# TMEM151A (Transmembrane protein 151A) in Homo sapiens

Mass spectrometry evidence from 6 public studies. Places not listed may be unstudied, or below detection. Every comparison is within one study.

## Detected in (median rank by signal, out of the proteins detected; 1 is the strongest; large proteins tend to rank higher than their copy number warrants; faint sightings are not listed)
  iPSC-derived dopaminergic neurons | #6000 of 8800 (1 study)

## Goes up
  10-week cortical organoids differentiated from human induced pluripotent stem cells vs human induced pluripotent stem cells (UCLiOO017-A-1 line) | cortical organoids (IDMA medium) vs undifferentiated iPSCs | quantified only in IDMA organoid (n=3)
  10-week cortical organoids differentiated from human induced pluripotent stem cells vs human induced pluripotent stem cells (UCLiOO017-A-1 line) | cortical organoids (BrainPhys medium) vs undifferentiated iPSCs | quantified only in BrainPhys organoid (n=3)
  human Huh7 hepatoma cells | 10 mM FAC vs untreated | 2x (n=4)
  human Huh7 hepatoma cells | 10 mM FAC with copper vs untreated | 2x (n=4)
  human KOLF2.1J iPSCs differentiated into neurons in culture | day 21 of neuronal differentiation vs undifferentiated iPSCs | quantified only in day 21 (n=5)
  human KOLF2.1J iPSCs differentiated into neurons in culture | day 28 of neuronal differentiation vs undifferentiated iPSCs | quantified only in day 28 (n=5)

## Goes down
  human induced pluripotent stem cell-derived retinal pigment epithelium monolayers | 48 h after enzymatic dissociation vs undissociated monolayer | 1.5x (n=3)

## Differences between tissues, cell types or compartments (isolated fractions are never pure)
  Homo sapiens A549 cells | late vs early endosomes, infected without amphotericin B | 1.8x higher (n=3)